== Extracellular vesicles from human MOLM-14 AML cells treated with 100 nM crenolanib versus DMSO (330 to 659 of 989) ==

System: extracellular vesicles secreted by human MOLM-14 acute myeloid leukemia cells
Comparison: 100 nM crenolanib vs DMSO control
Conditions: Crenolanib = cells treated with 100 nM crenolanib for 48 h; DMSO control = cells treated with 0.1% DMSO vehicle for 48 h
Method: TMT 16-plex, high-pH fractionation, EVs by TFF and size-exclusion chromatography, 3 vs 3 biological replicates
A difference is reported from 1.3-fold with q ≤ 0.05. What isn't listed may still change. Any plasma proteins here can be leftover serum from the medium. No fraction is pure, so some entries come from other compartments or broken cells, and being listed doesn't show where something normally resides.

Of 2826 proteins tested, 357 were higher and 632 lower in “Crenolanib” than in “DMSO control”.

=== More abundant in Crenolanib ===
Symbol	Protein	Factor	Consistent replicates	q
PSMB1	Proteasome subunit beta type-1	1.4-fold	3/3	0.0003
TALDO1	Transaldolase	1.4-fold	3/3	0.0005
DPF2	Zinc finger protein ubi-d4	1.4-fold	3/3	0.007
DNM1L	Dynamin-1-like protein	1.4-fold	3/3	0.0002
SNRPB2	U2 small nuclear ribonucleoprotein B''	1.4-fold	3/3	0.001
TPP2	Tripeptidyl-peptidase 2	1.4-fold	3/3	0.003
RAB31	Ras-related protein Rab-31	1.4-fold	3/3	0.0002
NUMA1	Nuclear mitotic apparatus protein 1	1.4-fold	3/3	0.001
PITPNA	Phosphatidylinositol transfer protein alpha isoform	1.4-fold	3/3	0.0005
PRMT1	Protein arginine N-methyltransferase 1	1.4-fold	3/3	0.0005
CD101	Immunoglobulin superfamily member 2	1.4-fold	3/3	0.0002
DEPDC5	GATOR1 complex protein DEPDC5	1.4-fold	3/3	0.004
NCBP1	Nuclear cap-binding protein subunit 1	1.4-fold	3/3	0.0003
NANS	N-acetylneuraminate-9-phosphate synthase	1.4-fold	3/3	0.0003
TCEA1	Transcription elongation factor A protein 1	1.4-fold	3/3	0.01
RALB	Ras-related protein Ral-B	1.4-fold	3/3	0.001
ARIH1	E3 ubiquitin-protein ligase ARIH1	1.4-fold	3/3	0.0008
RAB27A	Ras-related protein Rab-27A	1.4-fold	3/3	0.0002
SNRPB/SNRPN	Small nuclear ribonucleoprotein-associated proteins B and B'	1.4-fold	3/3	0.001
OPLAH	5-oxoprolinase	1.4-fold	3/3	0.005
GNG5	Guanine nucleotide-binding protein G(I)/G(S)/G(O) subunit gamma-5	1.4-fold	3/3	0.0007
XRN2	5'-3' exoribonuclease 2	1.4-fold	3/3	0.002
HIKESHI	Protein Hikeshi	1.4-fold	3/3	0.02
EMG1	Ribosomal RNA small subunit methyltransferase NEP1	1.4-fold	3/3	0.0004
NCL	Nucleolin	1.4-fold	3/3	0.001
HMGB1/HMGB1P1	High mobility group protein B1	1.4-fold	3/3	0.002
NIT1	Deaminated glutathione amidase	1.4-fold	3/3	0.04
TSNAX	Translin-associated protein X	1.4-fold	3/3	0.0008
RAB7B	Ras-related protein Rab-7b	1.4-fold	3/3	0.0004
ABCC4	ATP-binding cassette sub-family C member 4	1.4-fold	3/3	0.0001
SRSF9	Serine/arginine-rich splicing factor 9	1.4-fold	3/3	0.002
SMC1A	Structural maintenance of chromosomes protein 1A	1.4-fold	3/3	0.0004
GNAI2	Guanine nucleotide-binding protein G(i) subunit alpha-2	1.4-fold	3/3	0.005
SARS1	Serine--tRNA ligase, cytoplasmic	1.4-fold	3/3	0.0002
COPS3	COP9 signalosome complex subunit 3	1.4-fold	3/3	0.0005
FN3KRP	Ketosamine-3-kinase	1.4-fold	3/3	0.007
GALT	Galactose-1-phosphate uridylyltransferase	1.4-fold	3/3	0.005
PPM1B	Protein phosphatase 1B	1.4-fold	3/3	0.002
VAPA	Vesicle-associated membrane protein-associated protein A	1.4-fold	3/3	0.001
BABAM2	BRISC and BRCA1-A complex member 2	1.4-fold	3/3	0.002
DOP1B	Protein DOP1B	1.4-fold	3/3	0.004
HDAC2	Histone deacetylase 2	1.4-fold	3/3	0.0007
KDM1A	Lysine-specific histone demethylase 1A	1.4-fold	3/3	0.0005
PSME2	Proteasome activator complex subunit 2	1.4-fold	3/3	0.003
CYRIB	CYFIP-related Rac1 interactor B	1.4-fold	3/3	0.001
CWF19L1	CWF19-like protein 1	1.4-fold	3/3	0.003
U2AF2	Splicing factor U2AF 65 kDa subunit	1.4-fold	3/3	0.0003
DDX39B	Spliceosome RNA helicase DDX39B	1.4-fold	3/3	0.0002
ARL6IP5	PRA1 family protein 3	1.4-fold	3/3	0.001
ZRANB2	Zinc finger Ran-binding domain-containing protein 2	1.4-fold	3/3	0.03
PTPA	Serine/threonine-protein phosphatase 2A activator	1.4-fold	3/3	0.002
AIF1	Allograft inflammatory factor 1	1.4-fold	3/3	0.001
GYG1	Glycogenin-1	1.4-fold	3/3	0.0005
EEF1G	Elongation factor 1-gamma	1.4-fold	3/3	0.0001
DHX15	ATP-dependent RNA helicase DHX15	1.4-fold	3/3	0.0008
IMPA1	Inositol monophosphatase 1	1.4-fold	3/3	0.002
RAB44	Ras-related protein Rab-44	1.4-fold	3/3	0.0005
REEP6	Receptor expression-enhancing protein 6	1.4-fold	3/3	0.01
PFDN4	Prefoldin subunit 4	1.4-fold	3/3	0.007
NAGK	N-acetyl-D-glucosamine kinase	1.4-fold	3/3	0.003
GCLC	Glutamate--cysteine ligase catalytic subunit	1.4-fold	3/3	0.001
HEBP2	Heme-binding protein 2	1.4-fold	3/3	0.008
PRDX1	Peroxiredoxin-1	1.4-fold	3/3	0.0002
XPO1	Exportin-1	1.4-fold	3/3	0.0002
WDR20	WD repeat-containing protein 20	1.4-fold	3/3	0.02
SAFB2	Scaffold attachment factor B2	1.4-fold	3/3	0.01
RAB5B	Ras-related protein Rab-5B	1.4-fold	3/3	0.001
PSMB3	Proteasome subunit beta type-3	1.4-fold	3/3	0.0005
FLVCR2	Choline/ethanolamine transporter FLVCR2	1.4-fold	3/3	0.0007
RALA	Ras-related protein Ral-A	1.4-fold	3/3	0.0007
PITPNB	Phosphatidylinositol transfer protein beta isoform	1.4-fold	3/3	0.004
PRMT5	Protein arginine N-methyltransferase 5	1.4-fold	3/3	0.0005
GLMN	Glomulin	1.4-fold	3/3	0.0005
PSMA1	Proteasome subunit alpha type-1	1.4-fold	3/3	0.0002
CASP6	Caspase-6	1.4-fold	3/3	0.001
PPAT	Amidophosphoribosyltransferase	1.4-fold	3/3	0.006
CBX5	Chromobox protein homolog 5	1.4-fold	3/3	0.03
CAPG	Macrophage-capping protein	1.4-fold	3/3	0.0004
KHSRP	Far upstream element-binding protein 2	1.4-fold	3/3	0.0007
RAB5A	Ras-related protein Rab-5A	1.4-fold	3/3	0.0007
ATP8B4	Probable phospholipid-transporting ATPase IM	1.4-fold	3/3	0.0005
SRRT	Serrate RNA effector molecule homolog	1.4-fold	3/3	0.001
ADSL	Adenylosuccinate lyase	1.4-fold	3/3	0.001
CAND1	Cullin-associated NEDD8-dissociated protein 1	1.4-fold	3/3	0.0004
DAZAP1	DAZ-associated protein 1	1.4-fold	3/3	0.002
GARS1	Glycine--tRNA ligase	1.4-fold	3/3	0.0005
EIF4A3	Eukaryotic initiation factor 4A-III	1.4-fold	3/3	0.0005
PSMB6	Proteasome subunit beta type-6	1.4-fold	3/3	0.0008
CCT5	T-complex protein 1 subunit epsilon	1.4-fold	3/3	0.0002
ARHGAP27	Rho GTPase-activating protein 27	1.4-fold	3/3	0.003
NONO	Non-POU domain-containing octamer-binding protein	1.4-fold	3/3	0.002
SF3A2	Splicing factor 3A subunit 2	1.4-fold	3/3	0.01
CCT6A	T-complex protein 1 subunit zeta	1.4-fold	3/3	0.0004
HNRNPUL1	Heterogeneous nuclear ribonucleoprotein U-like protein 1	1.4-fold	3/3	0.004
PGM2	Phosphopentomutase	1.4-fold	3/3	0.0006
THUMPD1	THUMP domain-containing protein 1	1.4-fold	3/3	0.01
ACP3	Prostatic acid phosphatase	1.4-fold	3/3	0.0005
RBM8A	RNA-binding protein 8A	1.4-fold	3/3	0.006
PPIE	Peptidyl-prolyl cis-trans isomerase E	1.4-fold	3/3	0.004
NARS1	Asparagine--tRNA ligase, cytoplasmic	1.4-fold	3/3	0.0003
ESD	S-formylglutathione hydrolase	1.4-fold	3/3	0.005
HPCAL1/HPCA	Hippocalcin-like protein 1	1.3-fold	3/3	0.003
PAPOLA/PAPOLB	Poly(A) polymerase alpha	1.3-fold	3/3	0.004
ATP1A1	Sodium/potassium-transporting ATPase subunit alpha-1	1.3-fold	3/3	0.0004
RPS28	Small ribosomal subunit protein eS28	1.3-fold	3/3	0.005
PSMA6	Proteasome subunit alpha type-6	1.3-fold	3/3	0.0007
NPEPPS	Puromycin-sensitive aminopeptidase	1.3-fold	3/3	0.001
FARSB	Phenylalanine--tRNA ligase beta subunit	1.3-fold	3/3	0.002
DNPEP	Aspartyl aminopeptidase	1.3-fold	3/3	0.003
DBR1	Lariat debranching enzyme	1.3-fold	3/3	0.004
MYG1	MYG1 exonuclease	1.3-fold	3/3	0.007
MTREX	Exosome RNA helicase MTR4	1.3-fold	3/3	0.002
GDI1	Rab GDP dissociation inhibitor alpha	1.3-fold	3/3	0.0008
SUPT5H	Transcription elongation factor SPT5	1.3-fold	3/3	0.009
WDR37	WD repeat-containing protein 37	1.3-fold	3/3	0.02
ACTL6A	Actin-like protein 6A	1.3-fold	3/3	0.002
CPOX	Oxygen-dependent coproporphyrinogen-III oxidase, mitochondrial	1.3-fold	3/3	0.001
PSMA4	Proteasome subunit alpha type-4	1.3-fold	3/3	0.0004
TCERG1	Transcription elongation regulator 1	1.3-fold	3/3	0.007
RCOR1	REST corepressor 1	1.3-fold	3/3	0.03
RECQL	ATP-dependent DNA helicase Q1	1.3-fold	3/3	0.006
QPRT	Nicotinate-nucleotide pyrophosphorylase [carboxylating]	1.3-fold	3/3	0.001
SCAMP4	Secretory carrier-associated membrane protein 4	1.3-fold	3/3	0.0007
TAGLN	Transgelin	1.3-fold	3/3	0.006
AP1G2	AP-1 complex subunit gamma-like 2	1.3-fold	3/3	0.009
SNRNP70	U1 small nuclear ribonucleoprotein 70 kDa	1.3-fold	3/3	0.001
AGO2	Protein argonaute-2	1.3-fold	3/3	0.007
SRP14	Signal recognition particle 14 kDa protein	1.3-fold	3/3	0.002
XPOT	Exportin-T	1.3-fold	3/3	0.0004
RCC1	Regulator of chromosome condensation	1.3-fold	3/3	0.004
SERPINB8	Serpin B8	1.3-fold	3/3	0.0007
ATL2	Atlastin-2	1.3-fold	3/3	0.003
CUL2	Cullin-2	1.3-fold	3/3	0.0006
PKP1	Plakophilin-1	1.3-fold	3/3	0.01
CAPN1	Calpain-1 catalytic subunit	1.3-fold	3/3	0.0004
ZNF207	BUB3-interacting and GLEBS motif-containing protein ZNF207	1.3-fold	3/3	0.007
PGGT1B	Geranylgeranyl transferase type-1 subunit beta	1.3-fold	3/3	0.004
RAB4B	Ras-related protein Rab-4B	1.3-fold	3/3	0.0005
PPA2	Inorganic pyrophosphatase 2, mitochondrial	1.3-fold	3/3	0.02
EXOSC6	Exosome complex component MTR3	1.3-fold	3/3	0.02
PSMB10	Proteasome subunit beta type-10	1.3-fold	3/3	0.002
PRPF19	Pre-mRNA-processing factor 19	1.3-fold	3/3	0.0008
ALDH16A1	Aldehyde dehydrogenase family 16 member A1	1.3-fold	3/3	0.003
SMARCB1	SWI/SNF-related matrix-associated actin-dependent regulator of chromatin subfamily B member 1	1.3-fold	3/3	0.004
FUBP1	Far upstream element-binding protein 1	1.3-fold	3/3	0.007
ALDH3A2	Aldehyde dehydrogenase family 3 member A2	1.3-fold	3/3	0.04
PGD	6-phosphogluconate dehydrogenase, decarboxylating	1.3-fold	3/3	0.001
HARS1	Histidine--tRNA ligase, cytoplasmic	1.3-fold	3/3	0.001
PMM2	Phosphomannomutase 2	1.3-fold	3/3	0.005
DPYD	Dihydropyrimidine dehydrogenase [NADP(+)]	1.3-fold	3/3	0.002
AK2	Adenylate kinase 2, mitochondrial	1.3-fold	3/3	0.0004
ARF5	ADP-ribosylation factor 5	1.3-fold	3/3	0.001
SMU1	WD40 repeat-containing protein SMU1	1.3-fold	3/3	0.004
RPS19	Small ribosomal subunit protein eS19	1.3-fold	3/3	0.01
NOTCH2	Neurogenic locus notch homolog protein 2	1.3-fold	3/3	0.003
NUDT3	Diphosphoinositol polyphosphate phosphohydrolase 1	1.3-fold	3/3	0.002
PPP2R2A	Serine/threonine-protein phosphatase 2A 55 kDa regulatory subunit B alpha isoform	1.3-fold	3/3	0.001
MEAK7	MTOR-associated protein MEAK7	1.3-fold	3/3	0.002
THYN1	Thymocyte nuclear protein 1	1.3-fold	3/3	0.04
NAMPT	Nicotinamide phosphoribosyltransferase	1.3-fold	3/3	0.006
ARMH3	Armadillo-like helical domain-containing protein 3	1.3-fold	3/3	0.004
SNRPD3	Small nuclear ribonucleoprotein Sm D3	1.3-fold	3/3	0.003
PECAM1	Platelet endothelial cell adhesion molecule	1.3-fold	3/3	0.008
PRG4	Proteoglycan 4	1.3-fold	3/3	0.01
SRSF5	Serine/arginine-rich splicing factor 5	1.3-fold	3/3	0.02

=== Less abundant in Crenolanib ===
Gene	Name	Factor	Consistent replicates	q
ST14	Suppressor of tumorigenicity 14 protein	2.1-fold	3/3	5e-05
VPS37B	Vacuolar protein sorting-associated protein 37B	2.1-fold	3/3	8e-05
CD276	CD276 antigen	2.1-fold	3/3	0.003
RPS23	Small ribosomal subunit protein uS12	2.1-fold	3/3	0.0002
TFRC	Transferrin receptor protein 1	2.1-fold	3/3	3e-05
CIP2A	Protein CIP2A	2.1-fold	3/3	0.0004
RPL6	Large ribosomal subunit protein eL6	2.1-fold	3/3	0.0002
DNAJA1	DnaJ homolog subfamily A member 1	2.1-fold	3/3	0.0001
PLAUR	Urokinase plasminogen activator surface receptor	2.1-fold	3/3	0.0001
CASP4	Caspase-4	2.1-fold	3/3	8e-05
ASCC3	Activating signal cointegrator 1 complex subunit 3	2.1-fold	3/3	0.0006
CD53	Leukocyte surface antigen CD53	2.1-fold	3/3	0.0004
CST3	Cystatin-C	2.1-fold	3/3	0.0007
SLC29A1	Equilibrative nucleoside transporter 1	2.1-fold	3/3	3e-05
MAP4K5	Mitogen-activated protein kinase kinase kinase kinase 5	2.1-fold	3/3	0.0001
TTC4	Tetratricopeptide repeat protein 4	2.1-fold	3/3	0.002
CHST14	Carbohydrate sulfotransferase 14	2.1-fold	3/3	0.0006
MYO1B	Unconventional myosin-Ib	2.1-fold	3/3	0.0004
DTNA	Dystrobrevin alpha	2.1-fold	3/3	0.01
TXNIP	Thioredoxin-interacting protein	2.1-fold	3/3	2e-05
CALM3/CALM2/CALM1	Calmodulin-3	2.1-fold	3/3	0.02
RPS3A	Small ribosomal subunit protein eS1	2-fold	3/3	5e-05
PYCARD	Apoptosis-associated speck-like protein containing a CARD	2-fold	3/3	0.003
PPP1R16A	Protein phosphatase 1 regulatory subunit 16A	2-fold	3/3	0.0003
SNUPN	Snurportin-1	2-fold	3/3	0.0004
PTPRE	Receptor-type tyrosine-protein phosphatase epsilon	2-fold	3/3	5e-05
NCAPD2	Condensin complex subunit 1	2-fold	3/3	7e-05
PLEKHB2	Pleckstrin homology domain-containing family B member 2	2-fold	3/3	0.0001
IGSF8	Immunoglobulin superfamily member 8	2-fold	3/3	0.0002
MYH9	Myosin-9	2-fold	3/3	5e-05
PIK3CB	Phosphatidylinositol 4,5-bisphosphate 3-kinase catalytic subunit beta isoform	2-fold	3/3	0.0002
TELO2	Telomere length regulation protein TEL2 homolog	2-fold	3/3	0.0001
RAB20	Ras-related protein Rab-20	2-fold	3/3	0.002
HSH2D	Hematopoietic SH2 domain-containing protein	2-fold	3/3	0.0001
MICAL3	[F-actin]-monooxygenase MICAL3	2-fold	3/3	0.0003
LUZP1	Leucine zipper protein 1	2-fold	3/3	0.0002
HSPG2	Basement membrane-specific heparan sulfate proteoglycan core protein	2-fold	3/3	7e-05
DEF6	Differentially expressed in FDCP 6 homolog	2-fold	3/3	0.0001
TBC1D15	TBC1 domain family member 15	2-fold	3/3	4e-05
RPS4Y1	Small ribosomal subunit protein eS4, Y isoform 1	2-fold	3/3	0.0001
BAX	Apoptosis regulator BAX	2-fold	3/3	0.0003
GAB3	GRB2-associated-binding protein 3	2-fold	3/3	5e-05
SLC39A14	Metal cation symporter ZIP14	2-fold	3/3	0.002
SLC25A3	Solute carrier family 25 member 3	2-fold	3/3	0.008
KPNA3	Importin subunit alpha-4	2-fold	3/3	3e-05
CLEC11A	C-type lectin domain family 11 member A	2-fold	3/3	0.0001
ACSL4	Long-chain-fatty-acid--CoA ligase 4	2-fold	3/3	2e-05
PIK3CA	Phosphatidylinositol 4,5-bisphosphate 3-kinase catalytic subunit alpha isoform	2-fold	3/3	0.0003
CHMP1B	Charged multivesicular body protein 1b	2-fold	3/3	0.0008
RPL8	Large ribosomal subunit protein uL2	2-fold	3/3	0.001
CSPG4	Chondroitin sulfate proteoglycan 4	2-fold	3/3	9e-05
PHB1	Prohibitin 1	2-fold	3/3	0.006
FCER1G	High affinity immunoglobulin epsilon receptor subunit gamma	2-fold	3/3	2e-05
DDX3X	ATP-dependent RNA helicase DDX3X	2-fold	3/3	5e-05
PI4KA	Phosphatidylinositol 4-kinase alpha	2-fold	3/3	2e-05
METAP1	Methionine aminopeptidase 1	2-fold	3/3	0.0001
RPL7A	Large ribosomal subunit protein eL8	2-fold	3/3	0.0004
NHERF2	Na(+)/H(+) exchange regulatory cofactor NHE-RF2	2-fold	3/3	6e-05
DOCK4	Dedicator of cytokinesis protein 4	1.9-fold	3/3	0.0009
GAS6	Growth arrest-specific protein 6	1.9-fold	3/3	0.0001
HCLS1	Hematopoietic lineage cell-specific protein	1.9-fold	3/3	4e-05
CDK1	Cyclin-dependent kinase 1	1.9-fold	3/3	0.0001
APLP2/APP	Amyloid beta precursor like protein 2	1.9-fold	3/3	0.003
SPRY2	Protein sprouty homolog 2	1.9-fold	3/3	0.0005
MCEMP1	Mast cell-expressed membrane protein 1	1.9-fold	3/3	0.0005
ATP6AP2	Renin receptor	1.9-fold	3/3	0.0007
LYN	Tyrosine-protein kinase Lyn	1.9-fold	3/3	3e-05
SDCBP	Syntenin-1	1.9-fold	3/3	0.0001
CHMP1A	Charged multivesicular body protein 1a	1.9-fold	3/3	0.002
CPNE8/CPNE5	Copine-8	1.9-fold	3/3	0.0001
TYK2	Non-receptor tyrosine-protein kinase TYK2	1.9-fold	3/3	7e-05
PIK3CD	Phosphatidylinositol 4,5-bisphosphate 3-kinase catalytic subunit delta isoform	1.9-fold	3/3	0.0003
DLAT	Dihydrolipoyllysine-residue acetyltransferase component of pyruvate dehydrogenase complex, mitochondrial	1.9-fold	3/3	0.006
ARHGAP4	Rho GTPase-activating protein 4	1.9-fold	3/3	0.0001
RPS16	Small ribosomal subunit protein uS9	1.9-fold	3/3	0.0001
CYP51A1	Lanosterol 14-alpha demethylase	1.9-fold	3/3	0.0007
RPL5	Large ribosomal subunit protein uL18	1.9-fold	3/3	0.001
UEVLD	Ubiquitin-conjugating enzyme E2 variant 3	1.9-fold	3/3	0.0001
ARRB2	Beta-arrestin-2	1.9-fold	3/3	0.0003
MVB12A	Multivesicular body subunit 12A	1.9-fold	3/3	8e-05
FXR1	RNA-binding protein FXR1	1.9-fold	3/3	0.0001
GOLGA8N/GOLGA8O/GOLGA8R/…	Golgin subfamily A member 8N	1.9-fold	3/3	3e-05
RASA3	Ras GTPase-activating protein 3	1.9-fold	3/3	3e-05
MAP4K4	Mitogen-activated protein kinase kinase kinase kinase 4	1.8-fold	3/3	0.0003
CSNK2A1/CSNK2A3	Casein kinase II subunit alpha	1.8-fold	3/3	0.0006
RSPRY1	RING finger and SPRY domain-containing protein 1	1.8-fold	3/3	0.0003
GPRC5C	G-protein coupled receptor family C group 5 member C	1.8-fold	3/3	0.0007
CSDE1	Cold shock domain-containing protein E1	1.8-fold	3/3	8e-05
TRIP13	Pachytene checkpoint protein 2 homolog	1.8-fold	3/3	0.02
MYO18A	Unconventional myosin-XVIIIa	1.8-fold	3/3	7e-05
SMC2	Structural maintenance of chromosomes protein 2	1.8-fold	3/3	0.0001
SHTN1	Shootin-1	1.8-fold	3/3	0.004
PPP1R12C	Protein phosphatase 1 regulatory subunit 12C	1.8-fold	3/3	0.0003
SLC25A5	ADP/ATP translocase 2	1.8-fold	3/3	0.01
FDFT1	Squalene synthase	1.8-fold	3/3	0.0001
TRIM26	Tripartite motif-containing protein 26	1.8-fold	3/3	0.0005
UQCRC1	Cytochrome b-c1 complex subunit 1, mitochondrial	1.8-fold	3/3	0.01
SLC38A1	Sodium-coupled neutral amino acid symporter 1	1.8-fold	3/3	3e-05
MYL6	Myosin light polypeptide 6	1.8-fold	3/3	0.005
SEC16A	Protein transport protein Sec16A	1.8-fold	3/3	0.003
RDX	Radixin	1.8-fold	3/3	0.0002
MRAS	Ras-related protein M-Ras	1.8-fold	3/3	0.003
NNT	NAD(P) transhydrogenase, mitochondrial	1.8-fold	3/3	0.01
LRPPRC	Leucine-rich PPR motif-containing protein, mitochondrial	1.8-fold	3/3	0.004
ENTR1	Endosome-associated-trafficking regulator 1	1.8-fold	3/3	7e-05
SLC29A2	Equilibrative nucleoside transporter 2	1.8-fold	3/3	0.002
PHB2	Prohibitin-2	1.8-fold	3/3	0.01
MVK	Mevalonate kinase	1.8-fold	3/3	0.003
FYN	Tyrosine-protein kinase Fyn	1.8-fold	3/3	0.0008
TNK2	Activated CDC42 kinase 1	1.8-fold	3/3	0.0006
VAMP7	Vesicle-associated membrane protein 7	1.8-fold	3/3	0.0003
GAREM1	GRB2-associated and regulator of MAPK protein 1	1.8-fold	3/3	0.0009
MOB3A	MOB kinase activator 3A	1.8-fold	3/3	0.001
SMC4	Structural maintenance of chromosomes protein 4	1.8-fold	3/3	0.0002
CSNK2A2	Casein kinase II subunit alpha'	1.8-fold	3/3	0.0008
TM9SF4	Transmembrane 9 superfamily member 4	1.8-fold	3/3	8e-05
SLC19A1	Reduced folate transporter	1.8-fold	3/3	7e-05
EIF4H	Eukaryotic translation initiation factor 4H	1.8-fold	3/3	9e-05
SNX3	Sorting nexin-3	1.8-fold	3/3	0.0001
CSNK1G2/CSNK1G3/CSNK1G1	Casein kinase I isoform gamma-2	1.8-fold	3/3	5e-05
ARAP1	Arf-GAP with Rho-GAP domain, ANK repeat and PH domain-containing protein 1	1.8-fold	3/3	0.0003
TSG101	Tumor susceptibility gene 101 protein	1.8-fold	3/3	0.0002
LYZ	Lysozyme C	1.7-fold	3/3	0.0006
VIM	Vimentin	1.7-fold	3/3	0.001
C1QBP	Complement component 1 Q subcomponent-binding protein, mitochondrial	1.7-fold	3/3	0.006
FXR2	RNA-binding protein FXR2	1.7-fold	3/3	0.002
SCAND3	SCAN domain-containing protein 3	1.7-fold	3/3	0.003
GNA12	Guanine nucleotide-binding protein subunit alpha-12	1.7-fold	3/3	0.0005
HK2	Hexokinase-2	1.7-fold	3/3	7e-05
DIP2B	Disco-interacting protein 2 homolog B	1.7-fold	3/3	0.0001
TUBB	Tubulin beta chain	1.7-fold	3/3	0.0001
CHMP5	Charged multivesicular body protein 5	1.7-fold	3/3	0.003
EIF1B/EIF1	Eukaryotic translation initiation factor 1b	1.7-fold	3/3	0.0008
TRIM38	E3 ubiquitin-protein ligase TRIM38	1.7-fold	3/3	0.0002
DNAJA4	DnaJ homolog subfamily A member 4	1.7-fold	3/3	0.0003
C16orf54	Transmembrane protein C16orf54	1.7-fold	3/3	0.0001
ATP11C	Phospholipid-transporting ATPase IG	1.7-fold	3/3	8e-05
TLN2	Talin-2	1.7-fold	3/3	0.0005
ATP6V0A2	V-type proton ATPase 116 kDa subunit a 2	1.7-fold	3/3	0.003
DDX19A/DDX19B	ATP-dependent RNA helicase DDX19A	1.7-fold	3/3	0.001
SHKBP1	SH3KBP1-binding protein 1	1.7-fold	3/3	0.0003
ICAM2	Intercellular adhesion molecule 2	1.7-fold	3/3	0.0002
SLC25A6/SLC25A4	ADP/ATP translocase 3	1.7-fold	3/3	0.01
USP11	Ubiquitin carboxyl-terminal hydrolase 11	1.7-fold	3/3	0.0005
MMP14	Matrix metalloproteinase-14	1.7-fold	3/3	0.0001
TUFM	Elongation factor Tu, mitochondrial	1.7-fold	3/3	0.004
ITGB1	Integrin beta-1	1.7-fold	3/3	0.0007
EIF4B	Eukaryotic translation initiation factor 4B	1.7-fold	3/3	0.01
CAPRIN1	Caprin-1	1.7-fold	3/3	0.001
NCAPG	Condensin complex subunit 3	1.7-fold	3/3	8e-05
NCAPH	Condensin complex subunit 2	1.7-fold	3/3	0.0003
SLC2A1	Solute carrier family 2, facilitated glucose transporter member 1	1.7-fold	3/3	0.0001
SLC35F2	Solute carrier family 35 member F2	1.7-fold	3/3	0.003
LGALS9/LGALS9C/LGALS9B	Galectin-9	1.7-fold	3/3	9e-05
SYNGR1	Synaptogyrin-1	1.7-fold	3/3	0.0003
CD151	CD151 antigen	1.7-fold	3/3	0.01
AXL	Tyrosine-protein kinase receptor UFO	1.7-fold	3/3	0.0006
TM9SF2	Transmembrane 9 superfamily member 2	1.7-fold	3/3	5e-05
CHMP4B	Charged multivesicular body protein 4b	1.7-fold	3/3	0.005
VAMP3/VAMP2	Vesicle-associated membrane protein 3	1.7-fold	3/3	0.003
UTRN	Utrophin	1.7-fold	3/3	8e-05
PLXND1	Plexin-D1	1.7-fold	3/3	7e-05
SLC1A4	Neutral amino acid transporter A	1.7-fold	3/3	0.0001
STOM	Stomatin	1.7-fold	3/3	0.0005
EVI2A	Protein EVI2A	1.7-fold	3/3	0.0006